**Ryanodine receptor 3 (ryr3) in Danio rerio**

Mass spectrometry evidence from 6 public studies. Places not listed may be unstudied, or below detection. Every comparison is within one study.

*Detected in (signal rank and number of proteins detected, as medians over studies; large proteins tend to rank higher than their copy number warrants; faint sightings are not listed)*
* larva: rank 250 of 3700 (2 studies, 150 to 350)
* larval trunk: rank 570 of 5700 (1 study)
* embryo: rank 920 of 4600 (2 studies, 540 to 1300)

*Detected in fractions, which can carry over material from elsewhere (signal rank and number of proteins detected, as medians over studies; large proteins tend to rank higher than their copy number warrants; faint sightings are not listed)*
* skeletal muscle, mitochondria: rank 12 of 1100 (1 study)